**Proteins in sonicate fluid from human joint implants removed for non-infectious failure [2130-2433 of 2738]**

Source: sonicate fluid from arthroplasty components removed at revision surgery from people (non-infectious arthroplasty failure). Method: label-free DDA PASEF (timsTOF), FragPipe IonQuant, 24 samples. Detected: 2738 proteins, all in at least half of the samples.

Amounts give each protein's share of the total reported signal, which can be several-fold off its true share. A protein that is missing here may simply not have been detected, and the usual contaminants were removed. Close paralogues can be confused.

| Gene | Name | Share (ppm) | Seen in |
| --- | --- | --- | --- |
| KPNA6 | Importin subunit alpha-7 | 8 | 20/24 |
| CRK | Adapter molecule crk | 8 | 18/24 |
| NFKB1 | Nuclear factor NF-kappa-B p105 subunit | 8 | 18/24 |
| TRIM47 | E3 ubiquitin-protein ligase TRIM47 | 8 | 18/24 |
| GABARAPL2 | Gamma-aminobutyric acid receptor-associated protein-like 2 | 8 | 19/24 |
| CISD1 | CDGSH iron-sulfur domain-containing protein 1 | 7.9 | 17/24 |
| PLCH1 | 1-phosphatidylinositol 4,5-bisphosphate phosphodiesterase eta-1 | 7.9 | 18/24 |
| DEFA4 | Defensin alpha 4 | 7.9 | 15/24 |
| LPP | Lipoma-preferred partner | 7.9 | 15/24 |
| RNPS1 | RNA-binding protein with serine-rich domain 1 | 7.9 | 16/24 |
| IMPA1 | Inositol monophosphatase 1 | 7.9 | 18/24 |
| TAP1 | Antigen peptide transporter 1 | 7.8 | 16/24 |
| P2RX4 | P2X purinoceptor 4 | 7.8 | 17/24 |
| SYNJ2BP | Synaptojanin-2-binding protein | 7.8 | 17/24 |
| AHNAK2 | Protein AHNAK2 | 7.8 | 16/24 |
| SMARCD2 | SWI/SNF-related matrix-associated actin-dependent regulator of chromatin subfamily D member 2 | 7.8 | 17/24 |
| SPCS3 | Signal peptidase complex subunit 3 | 7.7 | 17/24 |
| NUBP2 | Cytosolic Fe-S cluster assembly factor NUBP2 | 7.7 | 22/24 |
| FKBP5 | Peptidyl-prolyl cis-trans isomerase FKBP5 | 7.7 | 17/24 |
| SMARCC2 | SWI/SNF complex subunit SMARCC2 | 7.7 | 14/24 |
| IGHV1-2 | Immunoglobulin heavy variable 1-2 | 7.7 | 15/24 |
| FKBP2 | Peptidyl-prolyl cis-trans isomerase FKBP2 | 7.7 | 14/24 |
| PTPN11 | Tyrosine-protein phosphatase non-receptor type 11 | 7.6 | 20/24 |
| EVI2B | Protein EVI2B | 7.6 | 15/24 |
| MT2A | Metallothionein-2 | 7.6 | 16/24 |
| TOP2B | DNA topoisomerase 2-beta | 7.6 | 13/24 |
| RNASE6 | Ribonuclease K6 | 7.6 | 21/24 |
| ARF5 | ADP-ribosylation factor 5 | 7.5 | 19/24 |
| ZNF207 | BUB3-interacting and GLEBS motif-containing protein ZNF207 | 7.5 | 19/24 |
| RTCA | RNA 3'-terminal phosphate cyclase | 7.5 | 20/24 |
| ARHGAP25 | Rho GTPase-activating protein 25 | 7.5 | 20/24 |
| DSP | Desmoplakin | 7.5 | 12/24 |
| RHOC | Rho-related GTP-binding protein RhoC | 7.5 | 17/24 |
| MMP12 | Macrophage metalloelastase | 7.5 | 12/24 |
| SELENOF | Selenoprotein F | 7.5 | 19/24 |
| PREB | Guanine nucleotide-exchange factor SEC12 | 7.5 | 16/24 |
| PSPC1 | Paraspeckle component 1 | 7.5 | 15/24 |
| NDUFA7 | NADH dehydrogenase [ubiquinone] 1 alpha subcomplex subunit 7 | 7.5 | 15/24 |
| MRPS34 | Small ribosomal subunit protein mS34 | 7.5 | 18/24 |
| MSRA | Mitochondrial peptide methionine sulfoxide reductase | 7.5 | 18/24 |
| FCHO2 | F-BAR domain only protein 2 | 7.4 | 15/24 |
| ABCB6 | ATP-binding cassette sub-family B member 6 | 7.4 | 16/24 |
| ABCD1 | ATP-binding cassette sub-family D member 1 | 7.4 | 18/24 |
| PIGS | GPI-anchor transamidase component PIGS | 7.4 | 18/24 |
| ABHD16A | Phosphatidylserine lipase ABHD16A | 7.4 | 16/24 |
| NAPG | Gamma-soluble NSF attachment protein | 7.4 | 17/24 |
| SPTBN2 | Spectrin beta chain, non-erythrocytic 2 | 7.4 | 12/24 |
| PPCS | Phosphopantothenate--cysteine ligase | 7.4 | 23/24 |
| NRM | Nurim | 7.4 | 17/24 |
| QKI | KH domain-containing RNA-binding protein QKI | 7.4 | 14/24 |
| LRRC25 | Leucine-rich repeat-containing protein 25 | 7.3 | 17/24 |
| NME3 | Nucleoside diphosphate kinase 3 | 7.3 | 16/24 |
| ADH1C | Alcohol dehydrogenase 1C | 7.3 | 13/24 |
| ALDH3B1 | Aldehyde dehydrogenase family 3 member B1 | 7.3 | 16/24 |
| EBP | 3-beta-hydroxysteroid-Delta(8),Delta(7)-isomerase | 7.3 | 16/24 |
| YOD1 | Ubiquitin thioesterase OTU1 | 7.3 | 15/24 |
| SMS | Spermine synthase | 7.3 | 16/24 |
| HDGFL2 | Hepatoma-derived growth factor-related protein 2 | 7.3 | 12/24 |
| KDSR | 3-ketodihydrosphingosine reductase | 7.2 | 15/24 |
| LNPEP | Leucyl-cystinyl aminopeptidase | 7.2 | 15/24 |
| TOLLIP | Toll-interacting protein | 7.2 | 16/24 |
| ATP2A3 | Sarcoplasmic/endoplasmic reticulum calcium ATPase 3 | 7.2 | 14/24 |
| TGFB1 | Transforming growth factor beta-1 proprotein | 7.2 | 18/24 |
| HS1BP3 | HCLS1-binding protein 3 | 7.2 | 16/24 |
| SAFB | Scaffold attachment factor B1 | 7.2 | 16/24 |
| GCHFR | GTP cyclohydrolase 1 feedback regulatory protein | 7.2 | 14/24 |
| DHRS1 | Dehydrogenase/reductase SDR family member 1 | 7.1 | 14/24 |
| MAP2K2 | Dual specificity mitogen-activated protein kinase kinase 2 | 7.1 | 19/24 |
| MTX2 | Metaxin-2 | 7.1 | 17/24 |
| PARP4 | Protein mono-ADP-ribosyltransferase PARP4 | 7.1 | 21/24 |
| TUBB1 | Tubulin beta-1 chain | 7.1 | 15/24 |
| RUFY1 | RUN and FYVE domain-containing protein 1 | 7.1 | 15/24 |
| GRK2 | Beta-adrenergic receptor kinase 1 | 7.1 | 18/24 |
| PTPRE | Receptor-type tyrosine-protein phosphatase epsilon | 7.1 | 19/24 |
| CAVIN2 | Caveolae-associated protein 2 | 7 | 14/24 |
| VPS33A | Vacuolar protein sorting-associated protein 33A | 7 | 19/24 |
| LNPK | Endoplasmic reticulum junction formation protein lunapark | 7 | 16/24 |
| FIBP | Acidic fibroblast growth factor intracellular-binding protein | 7 | 17/24 |
| SLC27A1 | Long-chain fatty acid transport protein 1 | 7 | 15/24 |
| ALG5 | Dolichyl-phosphate beta-glucosyltransferase | 7 | 15/24 |
| BTF3L4 | Transcription factor BTF3 homolog 4 | 7 | 16/24 |
| EIF2B4 | Translation initiation factor eIF2B subunit delta | 7 | 16/24 |
| EIF2B2 | Translation initiation factor eIF2B subunit beta | 7 | 15/24 |
| TES | Testin | 7 | 18/24 |
| PFDN2 | Prefoldin subunit 2 | 7 | 19/24 |
| TMEM30A | Cell cycle control protein 50A | 7 | 14/24 |
| SLC25A12 | Electrogenic aspartate/glutamate antiporter SLC25A12, mitochondrial | 6.9 | 15/24 |
| GGCT | Gamma-glutamylcyclotransferase | 6.9 | 17/24 |
| PLAT | Tissue-type plasminogen activator | 6.9 | 12/24 |
| LSM6 | U6 snRNA-associated Sm-like protein LSm6 | 6.9 | 15/24 |
| CREG1 | Protein CREG1 | 6.9 | 17/24 |
| DYNC1LI1 | Cytoplasmic dynein 1 light intermediate chain 1 | 6.8 | 14/24 |
| UPF1 | Regulator of nonsense transcripts 1 | 6.8 | 16/24 |
| MAT2B | Methionine adenosyltransferase 2 subunit beta | 6.8 | 22/24 |
| CD53 | Leukocyte surface antigen CD53 | 6.8 | 17/24 |
| NDUFS7 | NADH dehydrogenase [ubiquinone] iron-sulfur protein 7, mitochondrial | 6.8 | 14/24 |
| SWAP70 | Switch-associated protein 70 | 6.8 | 16/24 |
| ABR | Active breakpoint cluster region-related protein | 6.8 | 15/24 |
| MTCH1 | Mitochondrial carrier homolog 1 | 6.8 | 16/24 |
| HGFAC | Hepatocyte growth factor activator serine protease | 6.8 | 16/24 |
| IGLL1 | Immunoglobulin lambda-like polypeptide 1 | 6.7 | 20/24 |
| RNF213 | E3 ubiquitin-protein ligase RNF213 | 6.7 | 16/24 |
| UBE2M | NEDD8-conjugating enzyme Ubc12 | 6.7 | 18/24 |
| TGOLN2 | Trans-Golgi network integral membrane protein 2 | 6.7 | 15/24 |
| LAMTOR4 | Ragulator complex protein LAMTOR4 | 6.7 | 17/24 |
| HDHD2 | Haloacid dehalogenase-like hydrolase domain-containing protein 2 | 6.7 | 15/24 |
| CLIP1 | CAP-Gly domain-containing linker protein 1 | 6.7 | 18/24 |
| PPP1R12A | Protein phosphatase 1 regulatory subunit 12A | 6.7 | 16/24 |
| DBN1 | Drebrin | 6.6 | 13/24 |
| COX6A1 | Cytochrome c oxidase subunit 6A1, mitochondrial | 6.6 | 14/24 |
| BDH1 | D-beta-hydroxybutyrate dehydrogenase, mitochondrial | 6.6 | 18/24 |
| CUL3 | Cullin-3 | 6.6 | 15/24 |
| GFM1 | Elongation factor G, mitochondrial | 6.6 | 18/24 |
| AP3S1 | AP-3 complex subunit sigma-1 | 6.6 | 17/24 |
| LYPLA2 | Acyl-protein thioesterase 2 | 6.6 | 18/24 |
| CHMP5 | Charged multivesicular body protein 5 | 6.6 | 15/24 |
| SDF2L1 | Stromal cell-derived factor 2-like protein 1 | 6.5 | 17/24 |
| EPS15L1 | Epidermal growth factor receptor substrate 15-like 1 | 6.5 | 13/24 |
| IL18 | Interleukin-18 | 6.5 | 15/24 |
| RCN2 | Reticulocalbin-2 | 6.5 | 18/24 |
| GLB1 | Beta-galactosidase | 6.5 | 15/24 |
| DDX19B | ATP-dependent RNA helicase DDX19B | 6.4 | 12/24 |
| EIF2A | Eukaryotic translation initiation factor 2A | 6.4 | 18/24 |
| GBF1 | Golgi-specific brefeldin A-resistance guanine nucleotide exchange factor 1 | 6.4 | 13/24 |
| CTNNBL1 | Beta-catenin-like protein 1 | 6.4 | 18/24 |
| PACSIN2 | Protein kinase C and casein kinase substrate in neurons protein 2 | 6.4 | 15/24 |
| CHMP2A | Charged multivesicular body protein 2a | 6.4 | 14/24 |
| PPP2R5D | Serine/threonine-protein phosphatase 2A 56 kDa regulatory subunit delta isoform | 6.4 | 18/24 |
| NAXE | NAD(P)H-hydrate epimerase | 6.3 | 17/24 |
| DYNLT1 | Dynein light chain Tctex-type 1 | 6.3 | 16/24 |
| SLC44A1 | Choline transporter-like protein 1 | 6.3 | 22/24 |
| FCGR2B | Low affinity immunoglobulin gamma Fc region receptor II-b | 6.3 | 16/24 |
| WDR91 | WD repeat-containing protein 91 | 6.3 | 18/24 |
| F11R | Junctional adhesion molecule A | 6.3 | 13/24 |
| PMPCA | Mitochondrial-processing peptidase subunit alpha | 6.3 | 18/24 |
| POLR2B | DNA-directed RNA polymerase II subunit RPB2 | 6.3 | 15/24 |
| DUT | Deoxyuridine 5'-triphosphate nucleotidohydrolase, mitochondrial | 6.3 | 19/24 |
| GMPPA | Mannose-1-phosphate guanylyltransferase regulatory subunit alpha | 6.3 | 20/24 |
| PBDC1 | Protein PBDC1 | 6.3 | 17/24 |
| ELOB | Elongin-B | 6.3 | 20/24 |
| EIF2AK2 | Interferon-induced, double-stranded RNA-activated protein kinase | 6.3 | 14/24 |
| TP53RK | EKC/KEOPS complex subunit TP53RK | 6.3 | 17/24 |
| CUL4A | Cullin-4A | 6.3 | 20/24 |
| AMDHD2 | N-acetylglucosamine-6-phosphate deacetylase | 6.2 | 19/24 |
| RPA3 | Replication protein A 14 kDa subunit | 6.2 | 20/24 |
| SAFB2 | Scaffold attachment factor B2 | 6.2 | 17/24 |
| SMU1 | WD40 repeat-containing protein SMU1 | 6.2 | 16/24 |
| SNX12 | Sorting nexin-12 | 6.2 | 15/24 |
| RANGAP1 | Ran GTPase-activating protein 1 | 6.2 | 15/24 |
| SERPINB8 | Serpin B8 | 6.2 | 16/24 |
| CTNND1 | Catenin delta-1 | 6.1 | 17/24 |
| NDUFV2 | NADH dehydrogenase [ubiquinone] flavoprotein 2, mitochondrial | 6.1 | 13/24 |
| CDIPT | CDP-diacylglycerol--inositol 3-phosphatidyltransferase | 6.1 | 12/24 |
| GYS1 | Glycogen [starch] synthase, muscle | 6.1 | 17/24 |
| SNRNP70 | U1 small nuclear ribonucleoprotein 70 kDa | 6.1 | 12/24 |
| GMIP | GEM-interacting protein | 6.1 | 17/24 |
| SIGLEC9 | Sialic acid-binding Ig-like lectin 9 | 6 | 19/24 |
| GTF2I | General transcription factor II-I | 6 | 16/24 |
| APOBEC3C | DNA dC->dU-editing enzyme APOBEC-3C | 6 | 16/24 |
| ARL8A | ADP-ribosylation factor-like protein 8A | 6 | 15/24 |
| STRN | Striatin | 6 | 15/24 |
| CUL1 | Cullin-1 | 6 | 15/24 |
| WDFY1 | WD repeat and FYVE domain-containing protein 1 | 6 | 15/24 |
| LAMTOR1 | Ragulator complex protein LAMTOR1 | 6 | 14/24 |
| TFAM | Transcription factor A, mitochondrial | 6 | 17/24 |
| MAP1B | Microtubule-associated protein 1B | 6 | 13/24 |
| C5AR1 | C5a anaphylatoxin chemotactic receptor 1 | 5.9 | 15/24 |
| SH3GL1 | Endophilin-A2 | 5.9 | 14/24 |
| SH3PXD2B | SH3 and PX domain-containing protein 2B | 5.9 | 15/24 |
| SPPL2A | Signal peptide peptidase-like 2A | 5.9 | 16/24 |
| OAS3 | 2'-5'-oligoadenylate synthase 3 | 5.9 | 15/24 |
| CDA | Cytidine deaminase | 5.9 | 14/24 |
| DPP9 | Dipeptidyl peptidase 9 | 5.9 | 15/24 |
| PFN2 | Profilin-2 | 5.9 | 16/24 |
| ANO6 | Anoctamin-6 | 5.9 | 14/24 |
| SLC25A4 | ADP/ATP translocase 1 | 5.8 | 17/24 |
| LY96 | Lymphocyte antigen 96 | 5.8 | 22/24 |
| CPSF7 | Cleavage and polyadenylation specificity factor subunit 7 | 5.8 | 16/24 |
| CBR3 | Carbonyl reductase [NADPH] 3 | 5.8 | 18/24 |
| BZW2 | eIF5-mimic protein 1 | 5.8 | 12/24 |
| IGHV3-11 | Immunoglobulin heavy variable 3-11 | 5.8 | 17/24 |
| IVD | Isovaleryl-CoA dehydrogenase, mitochondrial | 5.8 | 15/24 |
| SNRNP40 | U5 small nuclear ribonucleoprotein 40 kDa protein | 5.8 | 14/24 |
| PKN1 | Serine/threonine-protein kinase N1 | 5.8 | 15/24 |
| DERL1 | Derlin-1 | 5.8 | 16/24 |
| INPP5D | Phosphatidylinositol 3,4,5-trisphosphate 5-phosphatase 1 | 5.7 | 17/24 |
| SLC39A14 | Metal cation symporter ZIP14 | 5.7 | 18/24 |
| IDH3G | Isocitrate dehydrogenase [NAD] subunit gamma, mitochondrial | 5.7 | 16/24 |
| HECTD1 | E3 ubiquitin-protein ligase HECTD1 | 5.7 | 14/24 |
| SCO1 | Protein SCO1 homolog, mitochondrial | 5.7 | 13/24 |
| LEMD2 | LEM domain-containing protein 2 | 5.7 | 13/24 |
| CD2AP | CD2-associated protein | 5.6 | 13/24 |
| DUSP3 | Dual specificity protein phosphatase 3 | 5.6 | 14/24 |
| LCAT | Phosphatidylcholine-sterol acyltransferase | 5.6 | 15/24 |
| HSPBP1 | Hsp70-binding protein 1 | 5.6 | 16/24 |
| MRE11 | Double-strand break repair protein MRE11 | 5.6 | 13/24 |
| CXCL16 | C-X-C motif chemokine 16 | 5.6 | 12/24 |
| SF3A2 | Splicing factor 3A subunit 2 | 5.6 | 17/24 |
| CFL2 | Cofilin-2 | 5.6 | 18/24 |
| GNPTG | N-acetylglucosamine-1-phosphotransferase subunit gamma | 5.6 | 13/24 |
| MCU | Calcium uniporter protein, mitochondrial | 5.5 | 19/24 |
| RPRD1B | Regulation of nuclear pre-mRNA domain-containing protein 1B | 5.5 | 15/24 |
| PPP5C | Serine/threonine-protein phosphatase 5 | 5.5 | 19/24 |
| STAT5B | Signal transducer and activator of transcription 5B | 5.5 | 15/24 |
| RENBP | N-acylglucosamine 2-epimerase | 5.5 | 15/24 |
| UNC93B1 | Protein unc-93 homolog B1 | 5.5 | 15/24 |
| ABCA1 | Phospholipid-transporting ATPase ABCA1 | 5.5 | 15/24 |
| HSPA2 | Heat shock-related 70 kDa protein 2 | 5.4 | 14/24 |
| AGRN | Agrin | 5.4 | 17/24 |
| CBFB | Core-binding factor subunit beta | 5.4 | 15/24 |
| EXOC5 | Exocyst complex component 5 | 5.4 | 16/24 |
| HCFC1 | Host cell factor 1 | 5.4 | 14/24 |
| FUNDC2 | FUN14 domain-containing protein 2 | 5.4 | 14/24 |
| CAD | Multifunctional protein CAD | 5.4 | 13/24 |
| TIMM44 | Mitochondrial import inner membrane translocase subunit TIM44 | 5.4 | 17/24 |
| SHTN1 | Shootin-1 | 5.4 | 16/24 |
| JUP | Junction plakoglobin | 5.4 | 19/24 |
| CASP1 | Caspase-1 | 5.4 | 12/24 |
| HDAC2 | Histone deacetylase 2 | 5.3 | 14/24 |
| RANBP3 | Ran-binding protein 3 | 5.3 | 15/24 |
| SRP54 | Signal recognition particle subunit SRP54 | 5.3 | 16/24 |
| CLIC2 | Chloride intracellular channel protein 2 | 5.3 | 15/24 |
| PPP4C | Serine/threonine-protein phosphatase 4 catalytic subunit | 5.3 | 13/24 |
| COL5A3 | Collagen alpha-3(V) chain | 5.3 | 18/24 |
| AIP | AH receptor-interacting protein | 5.3 | 16/24 |
| COL11A1 | Collagen alpha-1(XI) chain | 5.3 | 17/24 |
| TXLNA | Alpha-taxilin | 5.3 | 16/24 |
| SNU13 | NHP2-like protein 1 | 5.3 | 13/24 |
| CYRIA | CYFIP-related Rac1 interactor A | 5.2 | 14/24 |
| KIAA2013 | Uncharacterized protein KIAA2013 | 5.2 | 15/24 |
| SEC23B | Protein transport protein Sec23B | 5.2 | 16/24 |
| ACE | Angiotensin-converting enzyme | 5.2 | 15/24 |
| CARHSP1 | Calcium-regulated heat-stable protein 1 | 5.2 | 14/24 |
| SNED1 | Sushi, nidogen and EGF-like domain-containing protein 1 | 5.2 | 14/24 |
| S100A16 | Protein S100-A16 | 5.2 | 13/24 |
| DCTN4 | Dynactin subunit 4 | 5.1 | 14/24 |
| GIT2 | ARF GTPase-activating protein GIT2 | 5.1 | 14/24 |
| BID | BH3-interacting domain death agonist | 5.1 | 16/24 |
| CCDC88A | Girdin | 5.1 | 17/24 |
| LILRB4 | Leukocyte immunoglobulin-like receptor subfamily B member 4 | 5.1 | 13/24 |
| PPME1 | Protein phosphatase methylesterase 1 | 5.1 | 15/24 |
| IGLV1-40 | Immunoglobulin lambda variable 1-40 | 5 | 13/24 |
| PDLIM7 | PDZ and LIM domain protein 7 | 5 | 13/24 |
| TAF15 | TATA-binding protein-associated factor 2N | 5 | 14/24 |
| HTATIP2 | Protein HTATIP2 | 5 | 15/24 |
| MCM3 | DNA replication licensing factor MCM3 | 5 | 16/24 |
| WBP2 | WW domain-binding protein 2 | 5 | 14/24 |
| SBDS | Ribosome maturation protein SBDS | 5 | 16/24 |
| AP1G1 | AP-1 complex subunit gamma-1 | 5 | 14/24 |
| EMC2 | ER membrane protein complex subunit 2 | 5 | 12/24 |
| PNPO | Pyridoxine-5'-phosphate oxidase | 5 | 15/24 |
| NTMT1 | N-terminal Xaa-Pro-Lys N-methyltransferase 1 | 5 | 21/24 |
| TRAPPC5 | Trafficking protein particle complex subunit 5 | 5 | 17/24 |
| NUDT5 | ADP-sugar pyrophosphatase | 5 | 17/24 |
| PRPF31 | U4/U6 small nuclear ribonucleoprotein Prp31 | 4.9 | 17/24 |
| HMGN4 | High mobility group nucleosome-binding domain-containing protein 4 | 4.9 | 16/24 |
| AKT2 | RAC-beta serine/threonine-protein kinase | 4.9 | 15/24 |
| PDP1 | [Pyruvate dehydrogenase [acetyl-transferring]]-phosphatase 1, mitochondrial | 4.9 | 12/24 |
| SLC7A7 | Y+L amino acid transporter 1 | 4.9 | 17/24 |
| DENND4C | DENN domain-containing protein 4C | 4.9 | 14/24 |
| WDR82 | WD repeat-containing protein 82 | 4.9 | 16/24 |
| UCHL5 | Ubiquitin carboxyl-terminal hydrolase isozyme L5 | 4.9 | 16/24 |
| TP53I3 | Quinone oxidoreductase PIG3 | 4.9 | 16/24 |
| CCDC22 | Coiled-coil domain-containing protein 22 | 4.9 | 15/24 |
| SNW1 | SNW domain-containing protein 1 | 4.9 | 15/24 |
| VPS25 | Vacuolar protein-sorting-associated protein 25 | 4.9 | 15/24 |
| PLA2G7 | Platelet-activating factor acetylhydrolase | 4.9 | 14/24 |
| ACTR10 | Actin-related protein 10 | 4.9 | 15/24 |
| ITPR2 | Inositol 1,4,5-trisphosphate-gated calcium channel ITPR2 | 4.9 | 14/24 |
| NEK7 | Serine/threonine-protein kinase Nek7 | 4.9 | 14/24 |
| RARRES2 | Retinoic acid receptor responder protein 2 | 4.9 | 14/24 |
| TMEM126A | Transmembrane protein 126A | 4.9 | 15/24 |
| RHOT1 | Mitochondrial Rho GTPase 1 | 4.8 | 17/24 |
| ADA2 | Adenosine deaminase 2 | 4.8 | 13/24 |
| EIF3J | Eukaryotic translation initiation factor 3 subunit J | 4.8 | 13/24 |
| SFRP4 | Secreted frizzled-related protein 4 | 4.8 | 12/24 |
| BCLAF1 | Bcl-2-associated transcription factor 1 | 4.8 | 16/24 |
| MASP2 | Mannan-binding lectin serine protease 2 | 4.8 | 15/24 |
| TBC1D15 | TBC1 domain family member 15 | 4.7 | 16/24 |
| FUBP3 | Far upstream element-binding protein 3 | 4.7 | 13/24 |
| DYNC1LI2 | Cytoplasmic dynein 1 light intermediate chain 2 | 4.7 | 15/24 |
| DOCK10 | Dedicator of cytokinesis protein 10 | 4.7 | 17/24 |
| DOCK11 | Dedicator of cytokinesis protein 11 | 4.6 | 16/24 |
| SLTM | SAFB-like transcription modulator | 4.6 | 12/24 |
| DNAJC10 | DnaJ homolog subfamily C member 10 | 4.6 | 12/24 |
| PDGFRL | Platelet-derived growth factor receptor-like protein | 4.6 | 13/24 |
| F7 | Coagulation factor VII | 4.6 | 15/24 |
| TMED4 | Transmembrane emp24 domain-containing protein 4 | 4.6 | 14/24 |
| ARHGEF1 | Rho guanine nucleotide exchange factor 1 | 4.6 | 14/24 |
| IGLV1-36 | Immunoglobulin lambda variable 1-36 | 4.5 | 15/24 |
| EDIL3 | EGF-like repeat and discoidin I-like domain-containing protein 3 | 4.5 | 13/24 |
| STEAP3 | Metalloreductase STEAP3 | 4.5 | 12/24 |
| PREX1 | Phosphatidylinositol 3,4,5-trisphosphate-dependent Rac exchanger 1 protein | 4.5 | 14/24 |
| LSS | Lanosterol synthase | 4.5 | 12/24 |
| NHLRC2 | NHL repeat-containing protein 2 | 4.5 | 17/24 |
| ADAMTSL4 | ADAMTS-like protein 4 | 4.5 | 17/24 |
| FSTL1 | Follistatin-related protein 1 | 4.5 | 15/24 |
| PCNP | PEST proteolytic signal-containing nuclear protein | 4.5 | 18/24 |
| RIN3 | Ras and Rab interactor 3 | 4.5 | 17/24 |
| CD55 | Complement decay-accelerating factor | 4.5 | 12/24 |
| GNL1 | Guanine nucleotide-binding protein-like 1 | 4.5 | 18/24 |
| SPNS1 | Protein spinster homolog 1 | 4.5 | 14/24 |
| GPC4 | Glypican-4 | 4.5 | 13/24 |
| TRIP12 | E3 ubiquitin-protein ligase TRIP12 | 4.4 | 15/24 |